## Protein content of wild-type mouse left ventricle (rows 1–300 of 1503)

Left ventricular heart muscle was taken from wild-type mice that served as controls in a study of a mouse model of hypertrophic cardiomyopathy. The tissue was lysed whole and digested, so the list covers cardiomyocytes together with the blood, vessels and fibroblasts of the wall.

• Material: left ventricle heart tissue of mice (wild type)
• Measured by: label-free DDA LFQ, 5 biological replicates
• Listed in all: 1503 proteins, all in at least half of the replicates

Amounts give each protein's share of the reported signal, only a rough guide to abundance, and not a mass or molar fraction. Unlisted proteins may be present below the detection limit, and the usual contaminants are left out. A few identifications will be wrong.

• Myh6 – Myosin-6 [Q02566]: 180000 ppm
• Actc1 – Actin, alpha cardiac muscle 1 [P68033]: 55000 ppm
• Ttn – Titin [A2ASS6]: 44000 ppm
• Hbb-b1 – Hemoglobin subunit beta-1 [P02088]: 34000 ppm
• Atp5f1b – ATP synthase F(1) complex catalytic subunit beta, mitochondrial [P56480]: 27000 ppm
• Hba – Hemoglobin subunit alpha [P01942]: 26000 ppm
• Myl3 – Myosin light chain 3 [P09542]: 26000 ppm
• Mb – Myoglobin [P04247]: 24000 ppm
• Atp5f1a – ATP synthase F(1) complex subunit alpha, mitochondrial [Q03265]: 21000 ppm
• Myl2 – Myosin regulatory light chain 2, ventricular/cardiac muscle isoform [P51667]: 20000 ppm
• Tnnt2 – Troponin T, cardiac muscle [P50752]: 15000 ppm
• Tpm1 – Tropomyosin alpha-1 chain [P58771]: 14000 ppm
• Gapdh – Glyceraldehyde-3-phosphate dehydrogenase [P16858]: 14000 ppm
• Aco2 – Aconitate hydratase, mitochondrial [Q99KI0]: 13000 ppm
• Idh2 – Isocitrate dehydrogenase [NADP], mitochondrial [P54071]: 13000 ppm
• Slc25a4 – ADP/ATP translocase 1 [P48962]: 13000 ppm
• Mdh2 – Malate dehydrogenase, mitochondrial [P08249]: 12000 ppm
• Actn2 – Alpha-actinin-2 [Q9JI91]: 11000 ppm
• Mybpc3 – Myosin-binding protein C, cardiac-type [O70468]: 10000 ppm
• Atp2a2 – Sarcoplasmic/endoplasmic reticulum calcium ATPase 2 [O55143]: 9900 ppm
• Hadha – Trifunctional enzyme subunit alpha, mitochondrial [Q8BMS1]: 8800 ppm
• Fabp3 – Fatty acid-binding protein, heart [P11404]: 8700 ppm
• Ckm – Creatine kinase M-type [P07310]: 7700 ppm
• Got2 – Aspartate aminotransferase, mitochondrial [P05202]: 5900 ppm
• Cox5a – Cytochrome c oxidase subunit 5A, mitochondrial [P12787]: 5800 ppm
• Ckmt2 – Creatine kinase S-type, mitochondrial [Q6P8J7]: 5700 ppm
• Aldoa – Fructose-bisphosphate aldolase A [P05064]: 5700 ppm
• Cs – Citrate synthase, mitochondrial [Q9CZU6]: 5600 ppm
• Tnni3 – Troponin I, cardiac muscle [P48787]: 5400 ppm
• Hbb-b2 – Hemoglobin subunit beta-2 [P02089]: 5400 ppm
• Acaa2 – 3-ketoacyl-CoA thiolase, mitochondrial [Q8BWT1]: 4900 ppm
• Eno3 – Beta-enolase [P21550]: 4800 ppm
• Ogdh – 2-oxoglutarate dehydrogenase complex component E1 [Q60597]: 4600 ppm
• Acadl – Long-chain specific acyl-CoA dehydrogenase, mitochondrial [P51174]: 4500 ppm
• Mdh1 – Malate dehydrogenase, cytoplasmic [P14152]: 4500 ppm
• Uqcrc2 – Cytochrome b-c1 complex subunit 2, mitochondrial [Q9DB77]: 4300 ppm
• Uqcrc1 – Cytochrome b-c1 complex subunit 1, mitochondrial [Q9CZ13]: 4200 ppm
• Sdha – Succinate dehydrogenase [ubiquinone] flavoprotein subunit, mitochondrial [Q8K2B3]: 4200 ppm
• Hadhb – Trifunctional enzyme subunit beta, mitochondrial [Q99JY0]: 4100 ppm
• Tnnc1 – Troponin C, slow skeletal and cardiac muscles [P19123]: 3900 ppm
• Mtco2 – Cytochrome c oxidase subunit 2 [P00405]: 3800 ppm
• Des – Desmin [P31001]: 3700 ppm
• Ldhb – L-lactate dehydrogenase B chain [P16125]: 3700 ppm
• Etfa – Electron transfer flavoprotein subunit alpha, mitochondrial [Q99LC5]: 3600 ppm
• Acadvl – Very long-chain specific acyl-CoA dehydrogenase, mitochondrial [P50544]: 3500 ppm
• Etfb – Electron transfer flavoprotein subunit beta [Q9DCW4]: 3100 ppm
• Ndufs1 – NADH-ubiquinone oxidoreductase 75 kDa subunit, mitochondrial [Q91VD9]: 3100 ppm
• Atp5f1c – ATP synthase F(1) complex subunit gamma, mitochondrial [Q91VR2]: 3100 ppm
• Acadm – Medium-chain specific acyl-CoA dehydrogenase, mitochondrial [P45952]: 3000 ppm
• Nnt – NAD(P) transhydrogenase, mitochondrial [Q61941]: 2700 ppm
• Got1 – Aspartate aminotransferase, cytoplasmic [P05201]: 2700 ppm
• Atp5f1d – ATP synthase F(1) complex subunit delta, mitochondrial [Q9D3D9]: 2700 ppm
• Vdac1 – Non-selective voltage-gated ion channel VDAC1 [Q60932]: 2600 ppm
• Atp5pd – ATP synthase peripheral stalk subunit d, mitochondrial [Q9DCX2]: 2600 ppm
• Atp5po – ATP synthase peripheral stalk subunit OSCP, mitochondrial [Q9DB20]: 2500 ppm
• Pdhb – Pyruvate dehydrogenase E1 component subunit beta, mitochondrial [Q9D051]: 2500 ppm
• Pkm – Pyruvate kinase PKM [P52480]: 2500 ppm
• Myom1 – Myomesin-1 [Q62234]: 2500 ppm
• Cox4i1 – Cytochrome c oxidase subunit 4 isoform 1, mitochondrial [P19783]: 2400 ppm
• Pdha1 – Pyruvate dehydrogenase E1 component subunit alpha, somatic form, mitochondrial [P35486]: 2400 ppm
• Fh – Fumarate hydratase, mitochondrial [P97807]: 2300 ppm
• Hspd1 – 60 kDa heat shock protein, mitochondrial [P63038]: 2200 ppm
• Acat1 – Acetyl-CoA acetyltransferase, mitochondrial [Q8QZT1]: 2200 ppm
• Cycs – Cytochrome c, somatic [P62897]: 2100 ppm
• Ldb3 – LIM domain-binding protein 3 [Q9JKS4]: 2100 ppm
• Srl – Sarcalumenin [Q7TQ48]: 2100 ppm
• Eef1a2 – Elongation factor 1-alpha 2 [P62631]: 2000 ppm
• Atp5pb – ATP synthase peripheral stalk subunit b, mitochondrial [Q9CQQ7]: 2000 ppm
• Etfdh – Electron transfer flavoprotein-ubiquinone oxidoreductase, mitochondrial [Q921G7]: 2000 ppm
• Tf – Serotransferrin [Q921I1]: 1900 ppm
• Slc25a3 – Solute carrier family 25 member 3 [Q8VEM8]: 1900 ppm
• Idh3a – Isocitrate dehydrogenase [NAD] subunit alpha, mitochondrial [Q9D6R2]: 1900 ppm
• Acsl1 – Long-chain-fatty-acid--CoA ligase 1 [P41216]: 1900 ppm
• Dld – Dihydrolipoyl dehydrogenase, mitochondrial [O08749]: 1900 ppm
• Tpi1 – Triosephosphate isomerase [P17751]: 1800 ppm
• Uqcrb – Cytochrome b-c1 complex subunit 7 [Q9D855]: 1800 ppm
• Pgk1 – Phosphoglycerate kinase 1 [P09411]: 1800 ppm
• Cyc1 – Cytochrome c1, heme protein, mitochondrial [Q9D0M3]: 1700 ppm
• Sod2 – Superoxide dismutase [Mn], mitochondrial [P09671]: 1700 ppm
• Sucla2 – Succinate--CoA ligase [ADP-forming] subunit beta, mitochondrial [Q9Z2I9]: 1700 ppm
• Immt – MICOS complex subunit Mic60 [Q8CAQ8]: 1700 ppm
• Nme2 – Nucleoside diphosphate kinase B [Q01768]: 1700 ppm
• Hspa8 – Heat shock cognate 71 kDa protein [P63017]: 1600 ppm
• Tpm3 – Tropomyosin alpha-3 chain [P21107]: 1600 ppm
• Hspa9 – Stress-70 protein, mitochondrial [P38647]: 1600 ppm
• Uqcrfs1 – Cytochrome b-c1 complex subunit Rieske, mitochondrial [Q9CR68]: 1600 ppm
• Pgam2 – Phosphoglycerate mutase 2 [O70250]: 1600 ppm
• Tubb4b/Tubb4a – Tubulin beta-4B chain [P68372]: 1500 ppm
• Tufm – Elongation factor Tu, mitochondrial [Q8BFR5]: 1500 ppm
• Ndufv1 – NADH dehydrogenase [ubiquinone] flavoprotein 1, mitochondrial [Q91YT0]: 1500 ppm
• Pygm – Glycogen phosphorylase, muscle form [Q9WUB3]: 1500 ppm
• H2ac20/Hist2h2aa1/Hist1h2ap/… – Histone H2A type 2-C [Q64523]: 1500 ppm
• Serpina1c/Serpina1a – Alpha-1-antitrypsin 1-3 [Q00896]: 1500 ppm
• Sptan1 – Spectrin alpha chain, non-erythrocytic 1 [P16546]: 1400 ppm
• Dsp – Desmoplakin [E9Q557]: 1400 ppm
• Dlat – Dihydrolipoyllysine-residue acetyltransferase component of pyruvate dehydrogenase complex, mitochondrial [Q8BMF4]: 1400 ppm
• Echs1 – Enoyl-CoA hydratase, mitochondrial [Q8BH95]: 1400 ppm
• Sdhb – Succinate dehydrogenase [ubiquinone] iron-sulfur subunit, mitochondrial [Q9CQA3]: 1300 ppm
• Ldha – L-lactate dehydrogenase A chain [P06151]: 1300 ppm
• Eci1 – Enoyl-CoA delta isomerase 1, mitochondrial [P42125]: 1200 ppm
• Atp5pf – ATP synthase peripheral stalk subunit F6, mitochondrial [P97450]: 1200 ppm
• Atp1a1 – Sodium/potassium-transporting ATPase subunit alpha-1 [Q8VDN2]: 1200 ppm
• Gatd3 – Glutamine amidotransferase-like class 1 domain-containing protein 3, mitochondrial [Q9D172]: 1200 ppm
• Ndufa10 – NADH dehydrogenase [ubiquinone] 1 alpha subcomplex subunit 10, mitochondrial [Q99LC3]: 1200 ppm
• Fabp4 – Fatty acid-binding protein, adipocyte [P04117]: 1100 ppm
• Ndufa9 – NADH dehydrogenase [ubiquinone] 1 alpha subcomplex subunit 9, mitochondrial [Q9DC69]: 1100 ppm
• Ndufa8 – NADH dehydrogenase [ubiquinone] 1 alpha subcomplex subunit 8 [Q9DCJ5]: 1100 ppm
• Csrp3 – Cysteine and glycine-rich protein 3 [P50462]: 1100 ppm
• Cox6b1 – Cytochrome c oxidase subunit 6B1 [P56391]: 1100 ppm
• Hsp90ab1 – Heat shock protein HSP 90-beta [P11499]: 1100 ppm
• Oxct1 – Succinyl-CoA:3-ketoacid coenzyme A transferase 1, mitochondrial [Q9D0K2]: 1100 ppm
• Vcl – Vinculin [Q64727]: 1100 ppm
• Cox5b – Cytochrome c oxidase subunit 5B, mitochondrial [P19536]: 1100 ppm
• Crip2 – Cysteine-rich protein 2 [Q9DCT8]: 1100 ppm
• Myoz2 – Myozenin-2 [Q9JJW5]: 1100 ppm
• Ndufs2 – NADH dehydrogenase [ubiquinone] iron-sulfur protein 2, mitochondrial [Q91WD5]: 1000 ppm
• Flnc – Filamin-C [Q8VHX6]: 1000 ppm
• Ryr2 – Ryanodine receptor 2 [E9Q401]: 990 ppm
• Casq2 – Calsequestrin-2 [O09161]: 990 ppm
• Actg1 – Actin, cytoplasmic 2 [P63260]: 970 ppm
• Uqcrh – Cytochrome b-c1 complex subunit 6, mitochondrial [P99028]: 960 ppm
• Akr1b1 – Aldo-keto reductase family 1 member B1 [P45376]: 950 ppm
• Rps27a/Uba52/Ubb/… – Ubiquitin-ribosomal protein eS31 fusion protein [P62983]: 940 ppm
• Myh7 – Myosin-7 [Q91Z83]: 920 ppm
• Obscn – Obscurin [A2AAJ9]: 920 ppm
• Eno1 – Alpha-enolase [P17182]: 910 ppm
• Sptbn1 – Spectrin beta chain, non-erythrocytic 1 [Q62261]: 900 ppm
• Plec – Plectin [Q9QXS1]: 900 ppm
• H4c1 – Histone H4 [P62806]: 890 ppm
• Suclg1 – Succinate--CoA ligase [ADP/GDP-forming] subunit alpha, mitochondrial [Q9WUM5]: 880 ppm
• Gpi – Glucose-6-phosphate isomerase [P06745]: 880 ppm
• Aldh6a1 – Methylmalonate-semialdehyde/malonate-semialdehyde dehydrogenase [acylating], mitochondrial [Q9EQ20]: 860 ppm
• Vdac2 – Non-selective voltage-gated ion channel VDAC2 [Q60930]: 860 ppm
• Idh3g – Isocitrate dehydrogenase [NAD] subunit gamma 1, mitochondrial [P70404]: 850 ppm
• Lama2 – Laminin subunit alpha-2 [Q60675]: 850 ppm
• Acads – Short-chain specific acyl-CoA dehydrogenase, mitochondrial [Q07417]: 840 ppm
• Prdx5 – Peroxiredoxin-5, mitochondrial [P99029]: 840 ppm
• Nipsnap2 – Protein NipSnap homolog 2 [O55126]: 830 ppm
• Cpt1b – Carnitine O-palmitoyltransferase 1, muscle isoform [Q924X2]: 830 ppm
• Sod1 – Superoxide dismutase [Cu-Zn] [P08228]: 820 ppm
• Hist1h2bp/H2bc12/H2bc4/… – Histone H2B type 1-P [Q8CGP2]: 800 ppm
• Hspa5 – Endoplasmic reticulum chaperone BiP [P20029]: 800 ppm
• Ndufb10 – NADH dehydrogenase [ubiquinone] 1 beta subcomplex subunit 10 [Q9DCS9]: 800 ppm
• Ndufa4 – Cytochrome c oxidase subunit NDUFA4 [Q62425]: 800 ppm
• Hspg2 – Basement membrane-specific heparan sulfate proteoglycan core protein [Q05793]: 790 ppm
• Cryab – Alpha-crystallin B chain [P23927]: 780 ppm
• Hadh – Hydroxyacyl-coenzyme A dehydrogenase, mitochondrial [Q61425]: 780 ppm
• Slc25a12 – Electrogenic aspartate/glutamate antiporter SLC25A12, mitochondrial [Q8BH59]: 780 ppm
• Ak1 – Adenylate kinase isoenzyme 1 [Q9R0Y5]: 770 ppm
• Decr1 – 2,4-dienoyl-CoA reductase [(3E)-enoyl-CoA-producing], mitochondrial [Q9CQ62]: 770 ppm
• Cox6c – Cytochrome c oxidase subunit 6C [Q9CPQ1]: 760 ppm
• Dlst – Dihydrolipoyllysine-residue succinyltransferase component of 2-oxoglutarate dehydrogenase complex, mitochondrial [Q9D2G2]: 760 ppm
• Coq9 – Ubiquinone biosynthesis protein COQ9, mitochondrial [Q8K1Z0]: 760 ppm
• Tuba1b – Tubulin alpha-1B chain [P05213]: 750 ppm
• Cox7a1 – Cytochrome c oxidase subunit 7A1, mitochondrial [P56392]: 740 ppm
• Cpt2 – Carnitine O-palmitoyltransferase 2, mitochondrial [P52825]: 740 ppm
• Prdx1 – Peroxiredoxin-1 [P35700]: 740 ppm
• Apoa1 – Apolipoprotein A-I [Q00623]: 730 ppm
• Acot13 – Acyl-coenzyme A thioesterase 13 [Q9CQR4]: 730 ppm
• Selenbp1/Selenbp2 – Methanethiol oxidase [P17563]: 720 ppm
• Cavin1 – Caveolae-associated protein 1 [O54724]: 710 ppm
• Pfkm – ATP-dependent 6-phosphofructokinase, muscle type [P47857]: 690 ppm
• Lmna – Prelamin-A/C [P48678]: 680 ppm
• Ywhae – 14-3-3 protein epsilon [P62259]: 680 ppm
• Prdx3 – Thioredoxin-dependent peroxide reductase, mitochondrial [P20108]: 680 ppm
• Ndrg2 – Protein NDRG2 [Q9QYG0]: 670 ppm
• Cd36 – Platelet glycoprotein 4 [Q08857]: 670 ppm
• Eef2 – Elongation factor 2 [P58252]: 650 ppm
• Serpina3k – Serine protease inhibitor A3K [P07759]: 640 ppm
• Pgm1 – Phosphoglucomutase-1 [Q9D0F9]: 640 ppm
• Pdlim5 – PDZ and LIM domain protein 5 [Q8CI51]: 630 ppm
• Prdx2 – Peroxiredoxin-2 [Q61171]: 630 ppm
• Nebl – Nebulette [Q0II04]: 620 ppm
• Ndufa13 – NADH dehydrogenase [ubiquinone] 1 alpha subcomplex subunit 13 [Q9ERS2]: 610 ppm
• Ech1 – Delta(3,5)-Delta(2,4)-dienoyl-CoA isomerase, mitochondrial [O35459]: 600 ppm
• Lamc1 – Laminin subunit gamma-1 [P02468]: 600 ppm
• Ndufs3 – NADH dehydrogenase [ubiquinone] iron-sulfur protein 3, mitochondrial [Q9DCT2]: 590 ppm
• Pebp1 – Phosphatidylethanolamine-binding protein 1 [P70296]: 580 ppm
• Hspb6 – Heat shock protein beta-6 [Q5EBG6]: 580 ppm
• Aifm1 – Apoptosis-inducing factor 1, mitochondrial [Q9Z0X1]: 570 ppm
• Atp5mf – ATP synthase F(0) complex subunit f, mitochondrial [P56135]: 570 ppm
• Ndufa5 – NADH dehydrogenase [ubiquinone] 1 alpha subcomplex subunit 5 [Q9CPP6]: 570 ppm
• Vcp – Transitional endoplasmic reticulum ATPase [Q01853]: 570 ppm
• Acss1 – Acetyl-coenzyme A synthetase 2-like, mitochondrial [Q99NB1]: 560 ppm
• Atp5mg – ATP synthase F(0) complex subunit g, mitochondrial [Q9CPQ8]: 560 ppm
• Ndufv2 – NADH dehydrogenase [ubiquinone] flavoprotein 2, mitochondrial [Q9D6J6]: 550 ppm
• Fhl2 – Four and a half LIM domains protein 2 [O70433]: 550 ppm
• Ndufs6 – NADH dehydrogenase [ubiquinone] iron-sulfur protein 6, mitochondrial [P52503]: 550 ppm
• Anxa6 – Annexin A6 [P14824]: 540 ppm
• Atp5me – ATP synthase F(0) complex subunit e, mitochondrial [Q06185]: 540 ppm
• Vim – Vimentin [P20152]: 540 ppm
• Pygb – Glycogen phosphorylase, brain form [Q8CI94]: 520 ppm
• Nid1 – Nidogen-1 [P10493]: 520 ppm
• Ndufb4 – NADH dehydrogenase [ubiquinone] 1 beta subcomplex subunit 4 [Q9CQC7]: 520 ppm
• Dmd – Dystrophin [P11531]: 510 ppm
• H3-3a/H3-5 – Histone H3.3 [P84244]: 500 ppm
• Phb2 – Prohibitin-2 [O35129]: 500 ppm
• Ndufs4 – NADH dehydrogenase [ubiquinone] iron-sulfur protein 4, mitochondrial [Q9CXZ1]: 500 ppm
• Vwa8 – von Willebrand factor A domain-containing protein 8 [Q8CC88]: 490 ppm
• Ndufa6 – NADH dehydrogenase [ubiquinone] 1 alpha subcomplex subunit 6 [Q9CQZ5]: 490 ppm
• Pzp – Pregnancy zone protein [Q61838]: 470 ppm
• Slc25a11 – Mitochondrial 2-oxoglutarate/malate carrier protein [Q9CR62]: 470 ppm
• Chchd3 – MICOS complex subunit Mic19 [Q9CRB9]: 470 ppm
• Naca – Nascent polypeptide-associated complex subunit alpha, muscle-specific form [P70670]: 470 ppm
• Crat – Carnitine O-acetyltransferase [P47934]: 460 ppm
• Hspe1 – 10 kDa heat shock protein, mitochondrial [Q64433]: 460 ppm
• Phb1 – Prohibitin 1 [P67778]: 460 ppm
• Gstm2 – Glutathione S-transferase Mu 2 [P15626]: 460 ppm
• Lrpprc – Leucine-rich PPR motif-containing protein, mitochondrial [Q6PB66]: 450 ppm
• Ndufab1 – Acyl carrier protein, mitochondrial [Q9CR21]: 450 ppm
• Aldh2 – Aldehyde dehydrogenase, mitochondrial [P47738]: 440 ppm
• Jup – Junction plakoglobin [Q02257]: 440 ppm
• Glo1 – Lactoylglutathione lyase [Q9CPU0]: 440 ppm
• Hk1 – Hexokinase-1 [P17710]: 430 ppm
• Prdx6 – Peroxiredoxin-6 [O08709]: 430 ppm
• Anxa2 – Annexin A2 [P07356]: 430 ppm
• Cisd1 – CDGSH iron-sulfur domain-containing protein 1 [Q91WS0]: 410 ppm
• Bag3 – BAG family molecular chaperone regulator 3 [Q9JLV1]: 410 ppm
• Trim72 – Tripartite motif-containing protein 72 [Q1XH17]: 400 ppm
• Slc25a5 – ADP/ATP translocase 2 [P51881]: 400 ppm
• Slc25a13 – Electrogenic aspartate/glutamate antiporter SLC25A13, mitochondrial [Q9QXX4]: 390 ppm
• Cltc – Clathrin heavy chain 1 [Q68FD5]: 390 ppm
• Hspb1 – Heat shock protein beta-1 [P14602]: 390 ppm
• Ppia – Peptidyl-prolyl cis-trans isomerase A [P17742]: 390 ppm
• Uqcrq – Cytochrome b-c1 complex subunit 8 [Q9CQ69]: 390 ppm
• Mtatp8 – ATP synthase F(0) complex subunit 8 [P03930]: 380 ppm
• Hibch – 3-hydroxyisobutyryl-CoA hydrolase, mitochondrial [Q8QZS1]: 380 ppm
• Ndufs5 – NADH dehydrogenase [ubiquinone] iron-sulfur protein 5 [Q99LY9]: 370 ppm
• Ndufa12 – NADH dehydrogenase [ubiquinone] 1 alpha subcomplex subunit 12 [Q7TMF3]: 370 ppm
• Tgm2 – Protein-glutamine gamma-glutamyltransferase 2 [P21981]: 370 ppm
• Cox6a2 – Cytochrome c oxidase subunit 6A2, mitochondrial [P43023]: 360 ppm
• C3 – Complement C3 [P01027]: 350 ppm
• Acot2 – Acyl-coenzyme A thioesterase 2, mitochondrial [Q9QYR9]: 350 ppm
• Fbn1 – Fibrillin-1 [Q61554]: 340 ppm
• Gstp1/Gstp2 – Glutathione S-transferase P 1 [P19157]: 340 ppm
• Mug1 – Murinoglobulin-1 [P28665]: 340 ppm
• Hsd17b10 – 3-hydroxyacyl-CoA dehydrogenase type-2 [O08756]: 340 ppm
• Lamb2 – Laminin subunit beta-2 [Q61292]: 340 ppm
• Sorbs2 – Sorbin and SH3 domain-containing protein 2 [Q3UTJ2]: 330 ppm
• Lamb1 – Laminin subunit beta-1 [P02469]: 330 ppm
• Dync1h1 – Cytoplasmic dynein 1 heavy chain 1 [Q9JHU4]: 330 ppm
• Ca2 – Carbonic anhydrase 2 [P00920]: 330 ppm
• Bcat2 – Branched-chain-amino-acid aminotransferase, mitochondrial [O35855]: 320 ppm
• Msn – Moesin [P26041]: 320 ppm
• Ndufb11 – NADH dehydrogenase [ubiquinone] 1 beta subcomplex subunit 11, mitochondrial [O09111]: 320 ppm
• Suclg2 – Succinate--CoA ligase [GDP-forming] subunit beta, mitochondrial [Q9Z2I8]: 310 ppm
• Ndufa7 – NADH dehydrogenase [ubiquinone] 1 alpha subcomplex subunit 7 [Q9Z1P6]: 310 ppm
• Park7 – Parkinson disease protein 7 homolog [Q99LX0]: 310 ppm
• Ttr – Transthyretin [P07309]: 310 ppm
• Hk2 – Hexokinase-2 [O08528]: 300 ppm
• Ephx2 – Bifunctional epoxide hydrolase 2 [P34914]: 300 ppm
• Smyd1 – Histone-lysine N-methyltransferase Smyd1 [P97443]: 300 ppm
• Pcca – Propionyl-CoA carboxylase alpha chain, mitochondrial [Q91ZA3]: 300 ppm
• Ndufc2 – NADH dehydrogenase [ubiquinone] 1 subunit C2 [Q9CQ54]: 290 ppm
• Lonp1 – Lon protease homolog, mitochondrial [Q8CGK3]: 290 ppm
• Vdac3 – Non-selective voltage-gated ion channel VDAC3 [Q60931]: 290 ppm
• Ndufa2 – NADH dehydrogenase [ubiquinone] 1 alpha subcomplex subunit 2 [Q9CQ75]: 280 ppm
• Hsdl2 – Hydroxysteroid dehydrogenase-like protein 2 [Q2TPA8]: 280 ppm
• Ndufs8 – NADH dehydrogenase [ubiquinone] iron-sulfur protein 8, mitochondrial [Q8K3J1]: 280 ppm
• Myh14 – Myosin-14 [Q6URW6]: 280 ppm
• Ndufb8 – NADH dehydrogenase [ubiquinone] 1 beta subcomplex subunit 8, mitochondrial [Q9D6J5]: 280 ppm
• Gsto1 – Glutathione S-transferase omega-1 [O09131]: 270 ppm
• Ywhag – 14-3-3 protein gamma [P61982]: 270 ppm
• Ehd4 – EH domain-containing protein 4 [Q9EQP2]: 270 ppm
• Kgd4 – Alpha-ketoglutarate dehydrogenase component 4 [Q9CQX8]: 270 ppm
• Tln2 – Talin-2 [Q71LX4]: 260 ppm
• Gstm1 – Glutathione S-transferase Mu 1 [P10649]: 260 ppm
• Ehd2 – EH domain-containing protein 2 [Q8BH64]: 260 ppm
• Ablim1 – Actin-binding LIM protein 1 [Q8K4G5]: 260 ppm
• Ppp2r1a – Serine/threonine-protein phosphatase 2A 65 kDa regulatory subunit A alpha isoform [Q76MZ3]: 260 ppm
• Hint1 – Adenosine 5'-monophosphoramidase HINT1 [P70349]: 250 ppm
• Ugp2 – UTP--glucose-1-phosphate uridylyltransferase [Q91ZJ5]: 250 ppm
• Hnrnpa2b1 – Heterogeneous nuclear ribonucleoproteins A2/B1 [O88569]: 250 ppm
• Gdi2 – Rab GDP dissociation inhibitor beta [Q61598]: 240 ppm
• Atp1b1 – Sodium/potassium-transporting ATPase subunit beta-1 [P14094]: 240 ppm
• Sorbs1 – Sorbin and SH3 domain-containing protein 1 [Q62417]: 240 ppm
• Samm50 – Sorting and assembly machinery component 50 homolog [Q8BGH2]: 240 ppm
• Ndufb5 – NADH dehydrogenase [ubiquinone] 1 beta subcomplex subunit 5, mitochondrial [Q9CQH3]: 240 ppm
• Pdhx – Pyruvate dehydrogenase protein X component, mitochondrial [Q8BKZ9]: 240 ppm
• Uba1 – Ubiquitin-like modifier-activating enzyme 1 [Q02053]: 240 ppm
• Ctnna1 – Catenin alpha-1 [P26231]: 230 ppm
• Macrod1 – ADP-ribose glycohydrolase MACROD1 [Q922B1]: 230 ppm
• Ehd1 – EH domain-containing protein 1 [Q9WVK4]: 230 ppm
• Cav1 – Caveolin-1 [P49817]: 230 ppm
• Bsg – Basigin [P18572]: 230 ppm
• Adprhl1 – Inactive ADP-ribosyltransferase ARH2 [Q8BGK2]: 230 ppm
• Col6a1 – Collagen alpha-1(VI) chain [Q04857]: 230 ppm
• Tmod1 – Tropomodulin-1 [P49813]: 230 ppm
• Ahsg – Alpha-2-HS-glycoprotein [P29699]: 230 ppm
• Myh9 – Myosin-9 [Q8VDD5]: 230 ppm
• Mtco1 – Cytochrome c oxidase subunit 1 [P00397]: 220 ppm
• Dhrs4 – Dehydrogenase/reductase SDR family member 4 [Q99LB2]: 220 ppm
• Mpc2 – Mitochondrial pyruvate carrier 2 [Q9D023]: 220 ppm
• Col6a2 – Collagen alpha-2(VI) chain [Q02788]: 220 ppm
• Pln – Phospholamban [P61014]: 220 ppm
• Pccb – Propionyl-CoA carboxylase beta chain, mitochondrial [Q99MN9]: 220 ppm
• Lgals1 – Galectin-1 [P16045]: 220 ppm
• Ywhaz – 14-3-3 protein zeta/delta [P63101]: 210 ppm
• Aldh4a1 – Delta-1-pyrroline-5-carboxylate dehydrogenase, mitochondrial [Q8CHT0]: 210 ppm
• Mif – Macrophage migration inhibitory factor [P34884]: 210 ppm

Sarcomere proteins (alpha-myosin heavy chain, cardiac actin, titin, myosin light chains, troponins) and the machinery of oxidative phosphorylation and fatty acid oxidation dominate, as expected for a muscle that burns mainly fat. Hemoglobin chains rank high because the heart wall holds a good deal of blood.